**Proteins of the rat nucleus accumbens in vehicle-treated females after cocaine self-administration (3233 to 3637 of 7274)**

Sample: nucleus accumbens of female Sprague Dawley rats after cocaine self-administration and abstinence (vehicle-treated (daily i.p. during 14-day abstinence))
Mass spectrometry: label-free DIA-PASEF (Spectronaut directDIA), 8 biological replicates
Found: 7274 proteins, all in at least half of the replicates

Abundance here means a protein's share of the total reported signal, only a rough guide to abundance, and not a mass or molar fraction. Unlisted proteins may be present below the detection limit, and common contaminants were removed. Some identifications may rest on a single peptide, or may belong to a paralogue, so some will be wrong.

| symbol | protein name | amount (ppm) |
| --- | --- | --- |
| Camsap3 | Calmodulin regulated spectrin-associated protein family, member 3 | 53 |
| Daam2 | Dishevelled associated activator of morphogenesis 2 | 53 |
| Selenoi | Selenoprotein I | 53 |
| Hip1 | Huntingtin interacting protein 1 | 53 |
| Sgtb | Small glutamine-rich tetratricopeptide repeat-containing protein beta | 53 |
| Elp2 | Elongator complex protein 2 | 53 |
| Csrp2 | Cysteine and glycine-rich protein 2 | 53 |
| Wars2 | tryptophan--tRNA ligase | 53 |
| Ccdc50 | Coiled-coil domain-containing protein 50 | 53 |
| Idi1 | Isopentenyl-diphosphate Delta-isomerase 1 | 53 |
| Gnai3 | Guanine nucleotide-binding protein G(i) subunit alpha-3 | 53 |
| Cpeb2 | Cytoplasmic polyadenylation element binding protein 2 | 53 |
| Klhl36 | Kelch-like protein 36 | 53 |
| Adgrl2 | Adhesion G protein-coupled receptor L2 | 53 |
| Jph4 | Junctophilin-4 | 53 |
| Vps13a | Vacuolar protein sorting 13 homolog A | 52 |
| Habp4 | Intracellular hyaluronan-binding protein 4 | 52 |
| Atp2c1 | Calcium-transporting ATPase | 52 |
| Adam11 | ADAM metallopeptidase domain 11 | 52 |
| Lama2 | Laminin subunit alpha 2 | 52 |
| Dhx30 | ATP-dependent RNA helicase DHX30 | 52 |
| Yes1 | Tyrosine-protein kinase Yes | 52 |
| Vmp1 | Vacuole membrane protein 1 | 52 |
| Ada | Adenosine deaminase | 52 |
| Ankrd13d | Ankyrin repeat domain 13D | 52 |
| Sord | Sorbitol dehydrogenase | 52 |
| Mcoln3 | Mucolipin TRP cation channel 3 | 52 |
| Ythdf3 | YTH domain-containing family protein | 52 |
| Rab22a | RAB22A, member RAS oncogene family | 52 |
| Lman2 | Lectin, mannose-binding 2 | 52 |
| Ube2e2 | E2 ubiquitin-conjugating enzyme | 52 |
| Flii | FLII, actin remodeling protein | 52 |
| Rufy1 | RUN and FYVE domain containing 1 | 52 |
| Arf4 | ADP-ribosylation factor 4 | 52 |
| Msra | Mitochondrial peptide methionine sulfoxide reductase | 52 |
| Fdx2 | Ferredoxin-2, mitochondrial | 52 |
| Nup35 | Nucleoporin NUP35 | 52 |
| Nadk2 | NAD kinase 2, mitochondrial | 52 |
| Atg4b | Cysteine protease ATG4B | 52 |
| Slc25a23 | Solute carrier family 25 member 23 | 52 |
| Eif4a3 | Eukaryotic initiation factor 4A-III | 52 |
| Tfrc | Transferrin receptor protein 1 | 52 |
| Wnk1 | Serine/threonine-protein kinase WNK1 | 52 |
| Rbp1 | Retinol-binding protein 1 | 52 |
| Gnpat | Dihydroxyacetone phosphate acyltransferase | 52 |
| Fam120c | Family with sequence similarity 120C | 52 |
| Arfip2 | Arfaptin-2 | 52 |
| Rem2 | GTP-binding protein REM 2 | 52 |
| Sap18 | Histone deacetylase complex subunit SAP18 | 52 |
| Lamp5 | Lysosome-associated membrane glycoprotein 5 | 52 |
| Kcna2 | Potassium voltage-gated channel subfamily A member 2 | 52 |
| Aadat | Kynurenine/alpha-aminoadipate aminotransferase, mitochondrial | 52 |
| Ephb2 | receptor protein-tyrosine kinase | 52 |
| Cnnm1 | Metal transporter | 52 |
| Cpt1c | Palmitoyl thioesterase CPT1C | 52 |
| Stx16 | Syntaxin 16 | 52 |
| Pelo | Protein pelota homolog | 52 |
| Cspg4 | Chondroitin sulfate proteoglycan 4 | 52 |
| Hcn2 | Potassium/sodium hyperpolarization-activated cyclic nucleotide-gated channel 2 | 52 |
| Mrpl42 | Large ribosomal subunit protein mL42 | 52 |
| Uck1 | Uridine-cytidine kinase | 52 |
| C8h11orf54 | Ester hydrolase C11orf54 homolog | 52 |
| Nt5c2 | Cytosolic purine 5'-nucleotidase | 52 |
| Inpp5a | Inositol polyphosphate-5-phosphatase A | 52 |
| Kifap3 | Kinesin-associated protein 3 | 52 |
| Svop | Synaptic vesicle 2-related protein | 52 |
| Slc25a13 | Electrogenic aspartate/glutamate antiporter SLC25A13, mitochondrial | 52 |
| Iws1 | Protein IWS1 homolog | 52 |
| Kremen1 | Kremen protein | 52 |
| Cdk14 | Cyclin-dependent kinase 14 | 52 |
| Ppp1r1a | Protein phosphatase 1 regulatory subunit 1A | 51 |
| Tesc | Calcineurin B homologous protein 3 | 51 |
| Nbas | NBAS subunit of NRZ tethering complex | 51 |
| Mavs | Mitochondrial antiviral-signaling protein | 51 |
| Mark4 | non-specific serine/threonine protein kinase | 51 |
| Gapdhl10 | glyceraldehyde-3-phosphate dehydrogenase (phosphorylating) | 51 |
| Smarce1 | SWI/SNF-related matrix-associated actin-dependent regulator of chromatin subfamily E member 1 | 51 |
| Ankrd28 | Ankyrin repeat domain 28 | 51 |
| Ccdc136 | Coiled-coil domain containing 136 | 51 |
| Mrtfb | Myocardin related transcription factor B | 51 |
| Cdk17 | Cyclin-dependent kinase 17 | 51 |
| Coq4 | Ubiquinone biosynthesis protein COQ4 homolog, mitochondrial | 51 |
| Ro60 | Ro60, Y RNA binding protein | 51 |
| Fibp | FGF1 intracellular binding protein | 51 |
| Sez6l | Seizure related 6 homolog like | 51 |
| Xrcc6 | X-ray repair cross complementing 6 | 51 |
| Pkia | cAMP-dependent protein kinase inhibitor alpha | 51 |
| Dpm1 | Dolichol-phosphate mannosyltransferase subunit 1 | 51 |
| Eps15 | Epidermal growth factor receptor pathway substrate 15 | 51 |
| Jcad | Junctional cadherin 5 associated | 51 |
| Lrfn4 | Leucine-rich repeat and fibronectin type-III domain-containing protein 4 | 51 |
| Tusc3 | Tumor suppressor candidate 3 | 51 |
| Porcn | Protein-serine O-palmitoleoyltransferase porcupine | 51 |
| Isca1 | Iron-sulfur cluster assembly 1 homolog, mitochondrial | 51 |
| Kcnma1 | Calcium-activated potassium channel subunit alpha-1 | 51 |
| Jag2 | Protein jagged-2 | 51 |
| Cpox | Oxygen-dependent coproporphyrinogen-III oxidase, mitochondrial | 51 |
| Vps50 | Syndetin | 51 |
| Pycr2 | Pyrroline-5-carboxylate reductase 2 | 51 |
| Fam169a | Family with sequence similarity 169, member A | 51 |
| Slc25a42 | Mitochondrial coenzyme A transporter SLC25A42 | 51 |
| AABR07009572.1 | small monomeric GTPase | 51 |
| Timm9 | Mitochondrial import inner membrane translocase subunit Tim9 | 51 |
| Nherf2 | Na(+)/H(+) exchange regulatory cofactor NHE-RF | 51 |
| Rpl35 | Large ribosomal subunit protein uL29 | 51 |
| Dpp3 | Dipeptidyl peptidase 3 | 51 |
| Luzp1 | Leucine zipper protein 1 | 51 |
| Grhpr | Glyoxylate and hydroxypyruvate reductase | 51 |
| Gucy1a2 | Guanylate cyclase soluble subunit alpha-2 | 51 |
| Adcy3 | Adenylate cyclase type 3 | 51 |
| Nubpl | NUBP iron-sulfur cluster assembly factor like | 51 |
| Brk1 | BRICK1 subunit of SCAR/WAVE actin nucleating complex | 51 |
| Sdr39u1 | Short chain dehydrogenase/reductase family 39U, member 1 | 51 |
| Serpinh1 | Serpin H1 | 51 |
| Steap3 | Metalloreductase STEAP3 | 51 |
| Sez6 | Seizure related 6 homolog | 51 |
| Spcs1 | Signal peptidase complex subunit 1 | 51 |
| P33monox | Putative monooxygenase p33MONOX | 51 |
| Ptpn5 | Tyrosine-protein phosphatase non-receptor type 5 | 51 |
| Vps18 | Vacuolar protein sorting-associated protein 18 homolog | 51 |
| Chmp6 | Charged multivesicular body protein 6 | 51 |
| Macrod2 | Mono-ADP ribosylhydrolase 2 | 51 |
| Grid1 | Glutamate receptor ionotropic, delta-1 | 51 |
| Adgrb2 | Adhesion G protein-coupled receptor B2 | 51 |
| Rabep2 | Rab GTPase-binding effector protein 2 | 51 |
| Pip5k1a | Phosphatidylinositol-4-phosphate 5-kinase, type 1, alpha | 51 |
| Mlc1 | Modulator of VRAC current 1 | 51 |
| Chp1 | Calcineurin B homologous protein 1 | 51 |
| Cacna1b | Voltage-dependent N-type calcium channel subunit alpha-1B | 50 |
| Copz1 | Coatomer subunit zeta | 50 |
| Tjp2 | Tight junction protein 2 | 50 |
| Vps4b | vesicle-fusing ATPase | 50 |
| Usp30 | Ubiquitin carboxyl-terminal hydrolase 30 | 50 |
| Vkorc1l1 | vitamin-K-epoxide reductase (warfarin-sensitive) | 50 |
| Chmp1a | Charged multivesicular body protein 1a | 50 |
| Tom1 | Target of myb1 membrane trafficking protein | 50 |
| Ckap4 | Cytoskeleton-associated protein 4 | 50 |
| C1h19orf47 | Uncharacterized protein C19orf47 homolog | 50 |
| Slc23a2 | Solute carrier family 23 member 2 | 50 |
| Atcay | Caytaxin | 50 |
| Pcsk2 | Neuroendocrine convertase 2 | 50 |
| Xkr4 | XK-related protein 4 | 50 |
| Agfg1 | Arf-GAP domain and FG repeat-containing protein 1 | 50 |
| Adgrb3 | Adhesion G protein-coupled receptor B3 | 50 |
| Rpa1 | Replication protein A subunit | 50 |
| Eri3 | ERI1 exoribonuclease family member 3 | 50 |
| Ncoa7 | Nuclear receptor coactivator 7 | 50 |
| Fbxo21 | F-box protein 21 | 50 |
| Adgra1 | Adhesion G protein-coupled receptor A1 | 50 |
| Senp3 | SUMO specific peptidase 3 | 50 |
| Bsdc1 | BSD domain containing 1 | 50 |
| Usp4 | Ubiquitin carboxyl-terminal hydrolase 4 | 50 |
| Unc5c | Netrin receptor UNC5C | 50 |
| Bcr | Breakpoint cluster region protein | 50 |
| Stk38 | Serine/threonine kinase 38 | 50 |
| Stk25 | non-specific serine/threonine protein kinase | 50 |
| Sema4f | Semaphorin-4F | 50 |
| Pomgnt2 | Protein O-linked-mannose beta-1,4-N-acetylglucosaminyltransferase 2 | 50 |
| Ctbp2 | C-terminal-binding protein 2 | 50 |
| Syt5 | Synaptotagmin-5 | 50 |
| Podxl | Podocalyxin | 50 |
| Dhx29 | ATP-dependent RNA helicase DHX29 | 50 |
| Lsm12 | LSM12 homolog | 50 |
| Tiam2 | TIAM Rac1 associated GEF 2 | 50 |
| Babam1 | BRISC and BRCA1-A complex member 1 | 50 |
| Synpr | Synaptoporin | 50 |
| Ndufaf4 | NADH dehydrogenase [ubiquinone] 1 alpha subcomplex assembly factor 4 | 50 |
| Rnf214 | Ring finger protein 214 | 50 |
| Ankrd40 | Ankyrin repeat domain 40 | 50 |
| Fam131b | Family with sequence similarity 131, member B | 50 |
| Vps33b | Vacuolar protein sorting-associated protein 33B | 50 |
| Elavl3 | ELAV-like protein | 50 |
| Tra2a | Transformer 2 alpha | 50 |
| Rnf121 | Ring finger protein 121 | 50 |
| Mettl13 | Methyltransferase 13, eEF1A lysine and N-terminal methyltransferase | 50 |
| Isca2 | Iron-sulfur cluster assembly 2 | 50 |
| Actl6a | Actin-like 6A | 50 |
| Bckdhb | 2-oxoisovalerate dehydrogenase subunit beta, mitochondrial | 50 |
| Cnksr2 | Connector enhancer of kinase suppressor of ras 2 | 49 |
| Gns | N-acetylglucosamine-6-sulfatase | 49 |
| Asns | Asparagine synthetase [glutamine-hydrolyzing] | 49 |
| Nqo1 | NAD(P)H dehydrogenase [quinone] 1 | 49 |
| Aida | Axin interactor, dorsalization associated | 49 |
| Ptgfrn | Prostaglandin F2 receptor inhibitor | 49 |
| Hap1 | Huntingtin-associated protein 1 | 49 |
| Noct | Nocturnin | 49 |
| Txndc5 | protein disulfide-isomerase | 49 |
| Clcc1 | Chloride channel CLIC-like protein 1 | 49 |
| Arsb | Arylsulfatase B | 49 |
| St3gal4 | m7GpppX diphosphatase | 49 |
| Actl6b | Actin-like protein 6B | 49 |
| Coa3 | Cytochrome c oxidase assembly factor 3 | 49 |
| Hid1 | HID1 domain containing | 49 |
| Ksr1 | Kinase suppressor of ras 1 | 49 |
| Api5 | Apoptosis inhibitor 5 | 49 |
| Syap1 | Synapse associated protein 1 | 49 |
| Pitpnc1 | Phosphatidylinositol transfer protein, cytoplasmic 1 | 49 |
| Stmn3 | Stathmin | 49 |
| Lactb2 | Endoribonuclease LACTB2 | 49 |
| Ppa1 | Inorganic pyrophosphatase | 49 |
| Col12a1 | Collagen type XII alpha 1 chain | 49 |
| Maea | E3 ubiquitin-protein transferase MAEA | 49 |
| Tacc1 | Transforming, acidic coiled-coil containing protein 1 | 49 |
| Deptor | DEP domain containing MTOR-interacting protein | 49 |
| Srsf5 | Serine/arginine-rich splicing factor 5 | 49 |
| Rbm8a | RNA-binding protein 8A | 49 |
| Atg5 | Autophagy protein 5 | 49 |
| Dctn6 | Dynactin subunit 6 | 49 |
| Slc25a44 | Solute carrier family 25, member 44 | 49 |
| Pecr | Peroxisomal trans-2-enoyl-CoA reductase | 49 |
| Lrrc8c | Volume-regulated anion channel subunit LRRC8C | 49 |
| Zfyve1 | Zinc finger FYVE-type containing 1 | 49 |
| Lmbrd2 | LMBR1 domain containing 2 | 49 |
| Coq9 | Ubiquinone biosynthesis protein COQ9, mitochondrial | 49 |
| Nucb2 | Nucleobindin-2 | 49 |
| Stau2 | Double-stranded RNA-binding protein Staufen homolog 2 | 49 |
| Crtc1 | CREB-regulated transcription coactivator 1 | 49 |
| Vamp4 | Vesicle-associated membrane protein 4 | 49 |
| Rnf126 | RING-type E3 ubiquitin transferase | 49 |
| Mapk9 | Mitogen-activated protein kinase 9 | 49 |
| Srpk1 | non-specific serine/threonine protein kinase | 49 |
| Pde9a | High affinity cGMP-specific 3',5'-cyclic phosphodiesterase 9A | 49 |
| Skic3 | SKI3 subunit of superkiller complex | 49 |
| Ruvbl1-ps1 | RuvB-like helicase | 49 |
| Lama5 | Laminin subunit alpha 5 | 49 |
| Nrdc | Nardilysin | 49 |
| C5 | Complement C5 | 49 |
| Ap1s2 | AP complex subunit sigma | 49 |
| Sidt1 | SID1 transmembrane family member 1 | 49 |
| Eif2b1 | Translation initiation factor eIF2B subunit alpha | 49 |
| Mifl4 | Macrophage migration inhibitory factor | 49 |
| Custos | Protein CUSTOS | 49 |
| C1qtnf4 | C1q and TNF related 4 | 49 |
| Ccdc47 | PAT complex subunit CCDC47 | 49 |
| Copb1 | Coatomer subunit beta | 49 |
| Acsl5 | Long-chain-fatty-acid--CoA ligase | 49 |
| Bag2 | BAG cochaperone 2 | 49 |
| Sh3bp5l | SH3 domain-binding protein 5 | 49 |
| Zwint | Outer kinetochore KNL1 complex subunit ZWINT | 49 |
| Snapin | SNARE-associated protein Snapin | 48 |
| Cygb | Cytoglobin | 48 |
| ENSRNOG00000070725 | Tubulin alpha chain | 48 |
| Mtr | Methionine synthase | 48 |
| Carmil2 | Capping protein regulator and myosin 1 linker 2 | 48 |
| Scn1b | Sodium channel regulatory subunit beta-1 | 48 |
| Bcar1 | BCAR1 scaffold protein, Cas family member | 48 |
| Ptcd3 | Small ribosomal subunit protein mS39 | 48 |
| Arvcf | ARVCF, delta catenin family member | 48 |
| Ssr3 | Translocon-associated protein subunit gamma | 48 |
| Gripap1 | GRIP1-associated protein 1 | 48 |
| Slc33a1 | Acetyl-coenzyme A transporter 1 | 48 |
| Etl4 | Enhancer trap locus 4 | 48 |
| Gmds | GDP-mannose 4,6-dehydratase | 48 |
| Btbd17 | BTB domain containing 17 | 48 |
| Asmtl | Acetylserotonin O-methyltransferase-like | 48 |
| Cnot1 | CCR4-NOT transcription complex, subunit 1 | 48 |
| Cops7b | COP9 signalosome subunit 7B | 48 |
| Tmed9 | Transmembrane emp24 domain-containing protein 9 | 48 |
| Eefsec | Eukaryotic elongation factor, selenocysteine-tRNA-specific | 48 |
| Igf1r | Insulin-like growth factor 1 receptor | 48 |
| Mrps25 | Small ribosomal subunit protein mS25 | 48 |
| Spcs3 | Signal peptidase complex subunit 3 | 48 |
| Nlgn2 | Neuroligin-2 | 48 |
| Lrrtm3 | Leucine-rich repeat transmembrane neuronal protein 3 | 48 |
| Ptprn | Receptor-type tyrosine-protein phosphatase-like N | 48 |
| Cbarp | CACN subunit beta associated regulatory protein | 48 |
| Pfdn6 | Prefoldin subunit 6 | 48 |
| Rbm26 | RNA binding motif protein 26 | 48 |
| Acbd5 | Acyl-CoA-binding domain-containing protein 5 | 48 |
| Ipo9 | Importin 9 | 48 |
| Brcc3 | Lys-63-specific deubiquitinase BRCC36 | 48 |
| Mt3 | Metallothionein-3 | 48 |
| Lrrc4b | Leucine-rich repeat-containing protein 4B | 48 |
| Sun2 | Sad1 and UNC84 domain containing 2 | 48 |
| Abhd16a | Phosphatidylserine lipase ABHD16A | 48 |
| Kpna1 | Importin subunit alpha-5 | 48 |
| Fech | Ferrochelatase | 48 |
| Efnb3 | Ephrin B3 | 48 |
| Rtraf | RNA transcription, translation and transport factor protein | 48 |
| Tacc2 | Transforming, acidic coiled-coil containing protein 2 | 48 |
| Slc10a4 | Sodium/bile acid cotransporter 4 | 48 |
| Tcaf1 | TRPM8 channel-associated factor 1 | 48 |
| Plxna2 | Plexin A2 | 48 |
| Tenm3 | Teneurin transmembrane protein 3 | 48 |
| Rab2b | RAB2B, member RAS oncogene family | 48 |
| Phka1 | Phosphorylase b kinase regulatory subunit | 47 |
| Galnt2 | Polypeptide N-acetylgalactosaminyltransferase | 47 |
| Akap7 | A-kinase anchor protein 7 isoforms delta and gamma | 47 |
| Nrp2 | Neuropilin-2 | 47 |
| Ankmy2 | Ankyrin repeat and MYND domain containing 2 | 47 |
| S100a16 | S100 calcium binding protein A16 | 47 |
| Acaa1a | 3-ketoacyl-CoA thiolase A, peroxisomal | 47 |
| Galk2 | N-acetylgalactosamine kinase | 47 |
| Lpgat1 | Lysophosphatidylglycerol acyltransferase 1 | 47 |
| Sorbs3 | Sorbin and SH3 domain containing 3 | 47 |
| Ddx19a | RNA helicase | 47 |
| Coq2 | 4-hydroxybenzoate polyprenyltransferase, mitochondrial | 47 |
| Snap47 | Synaptosomal-associated protein 47 | 47 |
| Mtmr6 | Phosphatidylinositol-3,5-bisphosphate 3-phosphatase MTMR6 | 47 |
| Fnbp1l | Formin-binding protein 1-like | 47 |
| Pitpnm3 | PITPNM family member 3 | 47 |
| Haghl | Hydroxyacylglutathione hydrolase-like | 47 |
| Mark1 | Serine/threonine-protein kinase MARK1 | 47 |
| Fxyd6 | FXYD domain-containing ion transport regulator | 47 |
| Mrpl43 | Large ribosomal subunit protein mL43 | 47 |
| Ttbk1 | Tau tubulin kinase 1 | 47 |
| Snrpd1 | Small nuclear ribonucleoprotein Sm D1 | 47 |
| Timm22 | Mitochondrial import inner membrane translocase subunit Tim22 | 47 |
| Lig3 | DNA ligase | 47 |
| Tbcc | Tubulin folding cofactor C | 47 |
| Vps25 | Vacuolar protein-sorting-associated protein 25 | 47 |
| Spcs2 | Signal peptidase complex subunit 2 | 47 |
| Eef1e1 | Eukaryotic translation elongation factor 1 epsilon 1 | 47 |
| Arfgap3 | ADP-ribosylation factor GTPase-activating protein 3 | 47 |
| Faf1 | Fas associated factor 1 | 47 |
| Kalrn | non-specific serine/threonine protein kinase | 47 |
| Sema4a | Semaphorin 4A | 47 |
| Slc39a6 | Zinc transporter ZIP6 | 47 |
| Hdac11 | Histone deacetylase 11 | 47 |
| Chkb | Choline/ethanolamine kinase | 47 |
| Nars2 | asparagine--tRNA ligase | 47 |
| Rab11fip2 | RAB11 family interacting protein 2 | 47 |
| Dhrs7 | Dehydrogenase/reductase 7 | 47 |
| Fntb | Protein farnesyltransferase subunit beta | 47 |
| Coa6 | Cytochrome c oxidase assembly factor 6 | 47 |
| Crbn | Protein cereblon | 47 |
| Snx32 | Sorting nexin | 47 |
| Rapgef6 | Rap guanine nucleotide exchange factor 6 | 47 |
| Sumo2 | Small ubiquitin-related modifier 2 | 47 |
| Osgep | tRNA N6-adenosine threonylcarbamoyltransferase | 47 |
| Sf3a3 | Splicing factor 3a, subunit 3 | 47 |
| Txndc9 | Thioredoxin domain-containing protein 9 | 47 |
| Tmem259 | Transmembrane protein 259 | 47 |
| Arf3 | ADP-ribosylation factor 3 | 47 |
| Arhgap39 | Rho GTPase activating protein 39 | 47 |
| Ddn | Dendrin | 47 |
| Cbr4 | 3-oxoacyl-[acyl-carrier-protein] reductase | 47 |
| Tomm40 | Mitochondrial import receptor subunit TOM40 homolog | 47 |
| Sos1 | SOS Ras/Rac guanine nucleotide exchange factor 1 | 47 |
| Tsc22d1 | TSC22 domain family, member 1 | 46 |
| Flad1 | FAD synthase | 46 |
| Rnf25 | Ring finger protein 25 | 46 |
| Iglon5 | IgLON family member 5 | 46 |
| Dpp7 | Dipeptidyl peptidase 2 | 46 |
| C1h15orf40 | UPF0235 protein C15orf40 homolog | 46 |
| Cpamd8 | C3 and PZP-like, alpha-2-macroglobulin domain containing 8 | 46 |
| Camsap1 | Calmodulin-regulated spectrin-associated protein 1 | 46 |
| Mydgf | Myeloid-derived growth factor | 46 |
| Ctsz | Cathepsin Z | 46 |
| Mrpl2 | Large ribosomal subunit protein uL2m | 46 |
| Ppia-ps13 | Peptidyl-prolyl cis-trans isomerase | 46 |
| Nup62 | Nuclear pore glycoprotein p62 | 46 |
| Xpo5 | Exportin 5 | 46 |
| Adam10 | Disintegrin and metalloproteinase domain-containing protein 10 | 46 |
| Hax1 | HCLS1-associated protein X-1 | 46 |
| Trappc11 | Trafficking protein particle complex subunit 11 | 46 |
| Lss | Lanosterol synthase | 46 |
| Wdr11 | WD repeat domain 11 | 46 |
| Adora2a | Adenosine receptor A2a | 46 |
| Tapt1 | Transmembrane anterior posterior transformation 1 | 46 |
| Pnpt1 | polyribonucleotide nucleotidyltransferase | 46 |
| Supv3l1 | ATP-dependent RNA helicase SUPV3L1, mitochondrial | 46 |
| Psmf1 | Proteasome inhibitor PI31 subunit | 46 |
| Elp5 | Elongator complex protein 5 | 46 |
| C1ql3 | Adiponectin j | 46 |
| Selenot | Thioredoxin reductase-like selenoprotein T | 46 |
| Atpaf1 | ATP synthase mitochondrial F1 complex assembly factor 1 | 46 |
| Insr | Tyrosine-protein kinase receptor | 46 |
| Rps27l | Small ribosomal subunit protein eS27-like | 46 |
| Cplx3 | Complexin 3 | 46 |
| Nkiras1 | NFKB inhibitor interacting Ras-like 1 | 46 |
| Q6MG12 | Uncharacterized protein C6orf136 homolog | 46 |
| Ei24 | Etoposide-induced protein 2.4 homolog | 46 |
| Rap1b | Ras-related protein Rap-1b | 46 |
| Ttll12 | Tubulin tyrosine ligase like 12 | 46 |
| Rrm2b | Ribonucleotide reductase regulatory TP53 inducible subunit M2B | 46 |
| Erg28 | Ergosterol biosynthesis 28 homolog | 46 |
| Reps1 | RALBP1 associated Eps domain containing 1 | 46 |
| Nid1 | Nidogen 1 | 46 |
| Ttc1 | Tetratricopeptide repeat domain 1 | 46 |
| Slc30a1 | Proton-coupled zinc antiporter SLC30A1 | 46 |
| Snrpd3 | Small nuclear ribonucleoprotein Sm D3 | 46 |
| Nudt9 | ADP-ribose pyrophosphatase, mitochondrial | 46 |
| Paox | Polyamine oxidase | 46 |
| Fxr2 | FMR1 autosomal homolog 2 | 46 |
| Tmem205 | Transmembrane protein 205 | 46 |
| Taok2 | non-specific serine/threonine protein kinase | 46 |
| Rps6ka5 | Ribosomal protein S6 kinase | 46 |
| Tmem106b | Transmembrane protein 106B | 46 |
| Rpl32 | Large ribosomal subunit protein eL32 | 46 |
| Pdp1 | [Pyruvate dehydrogenase [acetyl-transferring]]-phosphatase 1, mitochondrial | 46 |
| Phyh | Phytanoyl-CoA dioxygenase, peroxisomal | 46 |
| Akt1 | RAC-alpha serine/threonine-protein kinase | 46 |
| Ythdc2 | RNA helicase | 46 |
| Ube2h | E2 ubiquitin-conjugating enzyme | 46 |
| Ormdl3 | ORM1-like protein 3 | 46 |
| Lyrm4 | LYR motif containing 4 | 46 |
| Xrn1 | 5'-3' exoribonuclease 1 | 46 |
| Ndufaf3 | NADH dehydrogenase [ubiquinone] 1 alpha subcomplex assembly factor 3 | 46 |
| Mettl15 | Methyltransferase like 15 | 46 |
| Arl6ip4 | ADP-ribosylation factor-like protein 6-interacting protein 4 | 46 |
| Ppp2r5a | Serine/threonine-protein phosphatase 2A 56 kDa regulatory subunit | 46 |
| Cpne8 | Copine 8 | 46 |
| Taco1 | Translational activator of cytochrome c oxidase 1 | 46 |
| Tspan13 | Tetraspanin-13 | 46 |